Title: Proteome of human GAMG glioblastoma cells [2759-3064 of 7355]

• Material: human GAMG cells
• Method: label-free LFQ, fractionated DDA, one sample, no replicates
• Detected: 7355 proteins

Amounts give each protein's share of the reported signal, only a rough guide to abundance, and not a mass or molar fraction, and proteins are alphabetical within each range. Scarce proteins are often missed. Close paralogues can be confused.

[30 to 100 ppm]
• Angio-associated migratory cell protein (AAMP)
• Protein AATF (AATF)
• Costars family protein ABRACL (ABRACL)
• 3-ketoacyl-CoA thiolase, peroxisomal (ACAA1)
• Acyl-coenzyme A thioesterase 8 (ACOT8)
• A-kinase anchor protein 1, mitochondrial (AKAP1)
• A-kinase anchor protein 8 (AKAP8)
• non-specific serine/threonine protein kinase (AKT2)
• Alpha-1,3/1,6-mannosyltransferase ALG2 (ALG2)
• Anaphase-promoting complex subunit 2 (ANAPC2)
• Ankyrin repeat and MYND domain-containing protein 2 (ANKMY2)
• Serine/threonine-protein phosphatase 6 regulatory ankyrin repeat subunit B (ANKRD44)
• Annexin (ANXA11)
• Methylthioribulose-1-phosphate dehydratase (APIP)
• MICOS complex subunit MIC26 (APOO)
• Arf-GAP with Rho-GAP domain, ANK repeat and PH domain-containing protein 1 (ARAP1)
• ADP-ribosylation factor-like protein 6-interacting protein 4 (ARL6IP4)
• Actin-related protein 2/3 complex subunit 1B (ARPC1B)
• ceramidase (ASAH1)
• Arf-GAP with SH3 domain, ANK repeat and PH domain-containing protein 2 (ASAP2)
• Tether containing UBX domain for GLUT4 (ASPSCR1)
• ATPase family AAA domain-containing protein 3B (ATAD3B)
• Autophagy-related protein 16-1 (ATG16L1)
• Ubiquitin-like-conjugating enzyme ATG3 (ATG3)
• Serine-protein kinase ATM (ATM)
• Renin receptor (ATP6AP2)
• V-type proton ATPase subunit D (ATP6V1D)
• 5-azacytidine induced 1 (AZI1)
• glutaminase (B3KM58)
• cDNA FLJ57321, moderately similar to Moesin (B7Z4C7)
• DNA-directed RNA polymerase II subunit RPB3 (B7Z6D1)
• BAR/IMD domain-containing adapter protein 2-like 1 (BAIAP2L1)
• Branched-chain-amino-acid aminotransferase, mitochondrial (BCAT2)
• B-cell lymphoma/leukemia 10 (BCL10)
• TATA-binding protein-associated factor 172 (BTAF1)
• Splicing factor C9orf78 (C9orf78)
• VWFA and cache domain-containing protein 1 (CACHD1)
• calcium/calmodulin-dependent protein kinase (CAMK2G)
• Caspase-3 (CASP3)
• E3 ubiquitin-protein ligase CBL (CBL)
• Coiled-coil domain-containing protein 93 (CCDC93)
• CD70 antigen (CD70)
• Phosphatidate cytidylyltransferase 2 (CDS2)
• Major centromere autoantigen B (CENPB)
• Ceramide transfer protein (CERT1)
• Chromodomain-helicase-DNA-binding protein 1-like (CHD1L)
• Chromodomain-helicase-DNA-binding protein 5 (CHD5)
• Charged multivesicular body protein 4a (CHMP4A)
• Charged multivesicular body protein 7 (CHMP7)
• Cytosolic iron-sulfur assembly component 2B (CIAO2B)
• CLIP-associating protein 1 (CLASP2)
• N-acylneuraminate cytidylyltransferase (CMAS)
• Protein CMSS1 (CMSS1)
• Cap-specific mRNA (nucleoside-2'-O-)-methyltransferase 1 (CMTR1)
• Conserved oligomeric Golgi complex subunit 4 (COG4)
• Conserved oligomeric Golgi complex subunit 7 (COG7)
• COMM domain-containing protein 4 (COMMD4)
• COMM domain-containing protein 8 (COMMD8)
• Serine/threonine-protein phosphatase CPPED1 (CPPED1)
• Carnitine O-palmitoyltransferase 2, mitochondrial (CPT2)
• C-terminal-binding protein 2 (CTBP2)
• CTTNBP2 N-terminal-like protein (CTTNBP2NL)
• CWF19-like protein 1 (CWF19L1)
• Cytochrome b5 (CYB5A)
• non-specific serine/threonine protein kinase (D7RF68)
• Death-associated protein kinase 3 (DAPK3)
• DNA damage-binding protein 2 (DDB2)
• Derlin-1 (DERL1)
• Dihydroorotate dehydrogenase (quinone), mitochondrial (DHODH)
• Deoxyhypusine synthase (DHPS)
• Putative ATP-dependent RNA helicase DHX57 (DHX57)
• Dynein axonemal heavy chain 1 (DNAH1)
• Dedicator of cytokinesis protein 5 (DOCK5)
• Protein DOP1B (DOP1B)
• Dolichol-phosphate mannosyltransferase subunit 3 (DPM3)
• Protein Dr1 (DR1)
• E3 ubiquitin-protein ligase DTX3L (DTX3L)
• EGF-like repeat and discoidin I-like domain-containing protein 3 (EDIL3)
• Engulfment and cell motility protein 2 (ELMO2)
• Elongin-A (ELOA)
• Elongator complex protein 2 (ELP2)
• ER membrane protein complex subunit 2 (EMC2)
• ER membrane protein complex subunit 8 (EMC8)
• Enolase-phosphatase E1 (ENOPH1)
• E1A-binding protein p400 (EP400)
• Epidermal growth factor receptor kinase substrate 8-like protein 2 (EPS8L2)
• Exosome complex component RRP4 (EXOSC2)
• Exosome complex component RRP46 (EXOSC5)
• Exosome complex component RRP43 (EXOSC8)
• Fumarylacetoacetase (FAH)
• Oxaloacetate tautomerase FAHD2A, mitochondrial (FAHD2A)
• Constitutive coactivator of PPAR-gamma-like protein 2 (FAM120C)
• Filamin-binding LIM protein 1 (FBLIM1)
• RNA 2'-O-methyltransferase FBLL1 (FBLL1)
• Filamin A-interacting protein 1-like (FILIP1L)
• Formin-like protein 2 (FMNL2)
• Fibronectin type III domain-containing protein 3B (FNDC3B)
• Protein farnesyltransferase/geranylgeranyltransferase type-1 subunit alpha (FNTA)
• Focadhesin (FOCAD)
• Forkhead box protein K1 (FOXK1)
• Ferritin light chain (FTL)
• glyceraldehyde-3-phosphate dehydrogenase (phosphorylating) (GAPD)
• GRIP and coiled-coil domain-containing protein 2 (GCC2)
• Gap junction alpha-1 protein (GJA1)
• Glutaredoxin-related protein 5, mitochondrial (GLRX5)
• Golgin subfamily A member 1 (GOLGA1)
• Retinoic acid-induced protein 3 (GPRC5A)
• General transcription factor 3C polypeptide 5 (GTF3C5)
• Guanylate kinase (GUK1)
• Intracellular hyaluronan-binding protein 4 (HABP4)
• 5'-deoxynucleotidase HDDC2 (HDDC2)
• Haloacid dehalogenase-like hydrolase domain-containing 5 (HDHD5)
• 3'-5' exoribonuclease HELZ2 (HELZ2)
• Protein HGH1 homolog (HGH1)
• HCLS1-binding protein 3 (HS1BP3)
• Hsp70-binding protein 1 (HSPBP1)
• Protein HTATIP2 (HTATIP2)
• Insulin-like growth factor-binding protein 7 (IGFBP7)
• Inhibitor of nuclear factor kappa-B kinase subunit beta (IKBKB)
• U3 small nucleolar ribonucleoprotein protein IMP4 (IMP4)
• Integrator complex subunit 3 (INTS3)
• Integrin alpha-6 (ITGA6)
• Intersectin-1 (ITSN1)
• Tyrosine-protein kinase JAK1 (JAK1)
• Bifunctional arginine demethylase and lysyl-hydroxylase JMJD6 (JMJD6)
• Junction plakoglobin (JUP)
• Lysine-specific demethylase 5C (KDM5C)
• Uncharacterized protein KIAA2013 (KIAA2013)
• Ragulator complex protein LAMTOR3 (LAMTOR3)
• Leucine--tRNA ligase, mitochondrial (LARS2)
• Ribosomal biogenesis protein LAS1L (LAS1L)
• Low-density lipoprotein receptor (LDLR)
• RNA polymerase-associated protein LEO1 (LEO1)
• Lethal(2) giant larvae protein homolog 1 (LLGL1)
• Volume-regulated anion channel subunit LRRC8A (LRRC8A)
• E3 ubiquitin-protein ligase listerin (LTN1)
• Dolichyl-diphosphooligosaccharide--protein glycosyltransferase subunit MAGT1 (MAGT1)
• Microtubule-associated protein RP/EB family member 2 (MAPRE2)
• Microtubule-associated protein RP/EB family member 3 (MAPRE3)
• 7SK snRNA methylphosphate capping enzyme (MEPCE)
• Mitochondrial fission factor (MFF)
• Mitochondrial genome maintenance exonuclease 1 (MGME1)
• [F-actin]-monooxygenase MICAL3 (MICAL3)
• MORC family CW-type zinc finger protein 3 (MORC3)
• Mortality factor 4-like protein 2 (MORF4L2)
• 55 kDa erythrocyte membrane protein (MPP1)
• Myelin protein zero-like protein 1 (MPZL1)
• Large ribosomal subunit protein bL17m (MRPL17)
• Large ribosomal subunit protein uL24m (MRPL24)
• Large ribosomal subunit protein bL27m (MRPL27)
• Large ribosomal subunit protein mL42 (MRPL42)
• Large ribosomal subunit protein mL44 (MRPL44)
• Large ribosomal subunit protein uL29m (MRPL47)
• Large ribosomal subunit protein mL53 (MRPL53)
• Small ribosomal subunit protein bS16m (MRPS16)
• Small ribosomal subunit protein uS3m (MRPS24)
• Small ribosomal subunit protein mS35 (MRPS35)
• Small ribosomal subunit protein bS6m (MRPS6)
• Nibrin (NBN)
• Condensin-2 complex subunit G2 (NCAPG2)
• Nicastrin (NCSTN)
• Nucleoporin NDC1 (NDC1)
• NADH dehydrogenase [ubiquinone] 1 alpha subcomplex subunit 12 (NDUFA12)
• NADH dehydrogenase [ubiquinone] 1 alpha subcomplex subunit 2 (NDUFA2)
• NADH dehydrogenase [ubiquinone] 1 beta subcomplex subunit 1 (NDUFB1)
• NADH dehydrogenase [ubiquinone] iron-sulfur protein 4, mitochondrial (NDUFS4)
• NADH dehydrogenase [ubiquinone] flavoprotein 2, mitochondrial (NDUFV2)
• E3 ubiquitin-protein ligase NEDD4-like (NEDD4L)
• Serine/threonine-protein kinase Nek7 (NEK7)
• Negative elongation factor C/D (NELFCD)
• Ribosome quality control complex subunit NEMF (NEMF)
• Nuclear factor 1 C-type (NFIC)
• Nuclear factor NF-kappa-B p105 subunit (NFKB1)
• Neuroguidin (NGDN)
• H/ACA ribonucleoprotein complex subunit 2 (NHP2)
• NHS-like protein 3 (NHSL3)
• N-myc-interactor (NMI)
• Nucleolar protein 10 (NOL10)
• Nucleolar protein 9 (NOP9)
• 5-nucleotidase (NT5C3)
• NEDD8 ultimate buster 1 (NUB1)
• Kinetochore protein Nuf2 (NUF2)
• Nucleoredoxin (NXN)
• ADP-ribose glycohydrolase OARD1 (OARD1)
• Prolyl 3-hydroxylase OGFOD1 (OGFOD1)
• Protein OS-9 (OS9)
• Oxysterol-binding protein-related protein 11 (OSBPL11)
• tRNA N6-adenosine threonylcarbamoyltransferase (OSGEP)
• Osteoclast-stimulating factor 1 (OSTF1)
• OTU domain-containing protein 7B (OTUD7B)
• Esterase OVCA2 (OVCA2)
• Mitochondrial inner membrane protein OXA1L (OXA1L)
• Phosphofurin acidic cluster sorting protein 1 (PACS1)
• Protein kinase C and casein kinase substrate in neurons protein 3 (PACSIN3)
• Protein PAT1 homolog 1 (PATL1)
• PCI domain-containing protein 2 (PCID2)
• Phosphatase and actin regulator 4 (PHACTR4)
• GPI-anchor transamidase (PIGK)
• Phosphatidylinositol 5-phosphate 4-kinase type-2 gamma (PIP4K2C)
• DNA polymerase epsilon catalytic subunit A (POLE)
• DNA-directed RNA polymerase I subunit RPA49 (POLR1E)
• Peptidyl-prolyl cis-trans isomerase G (PPIG)
• Inositol hexakisphosphate and diphosphoinositol-pentakisphosphate kinase 2 (PPIP5K2)
• Periplakin (PPL)
• Serine/threonine-protein phosphatase 2A 65 kDa regulatory subunit A beta isoform (PPP2R1B)
• Serine/threonine-protein phosphatase 4 regulatory subunit 2 (PPP4R2)
• Protein regulator of cytokinesis 1 (PRC1)
• Prolyl endopeptidase-like (PREPL)
• Endothelial protein C receptor (PROCR)
• U4/U6 small nuclear ribonucleoprotein Prp31 (PRPF31)
• Phosphoribosyl pyrophosphate synthase-associated protein 1 (PRPSAP1)
• Protein prune homolog 2 (PRUNE2)
• Polypyrimidine tract-binding protein 3 (PTBP3)
• Protein tyrosine phosphatase type IVA 2 (PTP4A2)
• Rab11 family-interacting protein 5 (RAB11FIP5)
• Ras-related protein Rab-9A (RAB9A)
• Geranylgeranyl transferase type-2 subunit alpha (RABGGTA)
• Ras-related protein Rap-2c (RAP2C)
• Retinoblastoma-associated protein (RB1)
• RB1-inducible coiled-coil protein 1 (RB1CC1)
• Splicing factor 45 (RBM17)
• RAB11-binding protein RELCH (RELCH)
• RalBP1-associated Eps domain-containing protein 1 (REPS1)
• Mitochondrial Rho GTPase (RHOT1)
• Mitochondrial Rho GTPase 2 (RHOT2)
• Ras and Rab interactor 1 (RIN1)
• Ribosomal oxygenase 1 (RIOX1)
• Rho family-interacting cell polarization regulator 1 (RIPOR1)
• Ribonuclease H2 subunit A (RNASEH2A)
• Ribonuclease H2 subunit B (RNASEH2B)
• RNA-binding protein with serine-rich domain 1 (RNPS1)
• Ribulose-phosphate 3-epimerase (RPE)
• Ribosomal protein eL22-like (RPL22L1)
• Replication termination factor 2 (RTF2)
• Sacsin (SACS)
• SAP30-binding protein (SAP30BP)
• SR-related and CTD-associated factor 4 (SCAF4)
• Electrogenic aspartate/glutamate antiporter SLC25A12, mitochondrial (SLC25A12)
• Adenosine 3'-phospho 5'-phosphosulfate transporter 1 (SLC35B2)
• Sodium-coupled neutral amino acid symporter 2 (SLC38A2)
• Anion exchange protein (SLC4A7)
• Stromal membrane-associated protein 1 (SMAP1)
• SWI/SNF-related matrix-associated actin-dependent regulator of chromatin subfamily A member 4 (SMARCA4)
• SMPD4
• Synaptosomal-associated protein 29 (SNAP29)
• Small nuclear ribonucleoprotein E (SNRPE)
• Sorting nexin-4 (SNX4)
• Sterol O-acyltransferase 1 (SOAT1)
• Nuclear autoantigen Sp-100 (SP100)
• Signal peptidase complex subunit 3 (SPCS3)
• StAR-related lipid transfer protein 13 (STARD13)
• STE20/SPS1-related proline-alanine-rich protein kinase (STK39)
• Supervillin (SVIL)
• SUZ RNA-binding domain-containing (SZRD1)
• Translational activator of cytochrome c oxidase 1 (TACO1)
• Serine/threonine-protein kinase TAO1 (TAOK1)
• Tubulin-specific chaperone C (TBCC)
• Telomeric repeat-binding factor 2-interacting protein 1 (TERF2IP)
• Mitochondrial import inner membrane translocase subunit Tim8 A (TIMM8A)
• Mitochondrial import inner membrane translocase subunit Tim8 B (TIMM8B)
• Calcium load-activated calcium channel (TMCO1)
• Putative divalent cation/proton antiporter TMEM165 (TMEM165)
• Transmembrane protein 184A (TMEM184A)
• Transmembrane protein 205 (TMEM205)
• Sigma intracellular receptor 2 (TMEM97)
• Protein O-mannosyl-transferase TMTC3 (TMTC3)
• Trafficking protein particle complex subunit 3 (TRAPPC3)
• E3 ubiquitin-protein ligase TRIM56 (TRIM56)
• tRNA (guanine(26)-N(2))-dimethyltransferase (TRMT1)
• tRNA (guanine(27)-N(2))-dimethyltransferase (TRMT1L)
• tRNA (adenine(58)-N(1))-methyltransferase catalytic subunit TRMT61A (TRMT61A)
• TSC22 domain family protein 4 (TSC22D4)
• Translin-associated protein X (TSNAX)
• U5 small nuclear ribonucleoprotein TSSC4 (TSSC4)
• Thiosulfate sulfurtransferase (TST)
• Tetratricopeptide repeat protein 9C (TTC9C)
• Dual specificity protein kinase TTK (TTK)
• Titin (TTN)
• UDP-N-acetylhexosamine pyrophosphorylase-like protein 1 (UAP1L1)
• Ubiquitin-like modifier-activating enzyme 7 (UBA7)
• Ubiquitin conjugation factor E4 B (UBE4B)
• E3 ubiquitin-protein ligase UBR1 (UBR1)
• UBX domain-containing protein 4 (UBXN4)
• Uridine-cytidine kinase 2 (UCK2)
• Ubiquitin-fold modifier-conjugating enzyme 1 (UFC1)
• Regulator of nonsense transcripts 2 (UPF2)
• Uridine phosphorylase 1 (UPP1)
• Ubiquitin carboxyl-terminal hydrolase 13 (USP13)
• Ubiquitin carboxyl-terminal hydrolase 48 (USP48)
• Ubiquitin carboxyl-terminal hydrolase 8 (USP8)
• Something about silencing protein 10 (UTP3)
• Protein VAC14 homolog (VAC14)
• Vacuole membrane protein 1 (VMP1)
• VPS11
• Vacuolar protein sorting-associated protein 33B (VPS33B)
• Vacuolar protein sorting-associated protein 51 homolog (VPS51)
• Wings apart-like protein homolog (WAPL)
• pre-mRNA 3' end processing protein WDR33 (WDR33)
• WD repeat-containing protein 74 (WDR74)
• Transcriptional coactivator YAP1 (YAP1)
• 3'-5' RNA helicase YTHDC2 (YTHDC2)
• Zinc finger CCHC domain-containing protein 8 (ZCCHC8)
• Zinc finger protein-like 1 (ZFPL1)
• Zinc finger CCCH-type with G patch domain-containing protein (ZGPAT)
• Zinc finger MYM-type protein 4 (ZMYM4)
• Cytoplasmic 60S subunit biogenesis factor ZNF622 (ZNF622)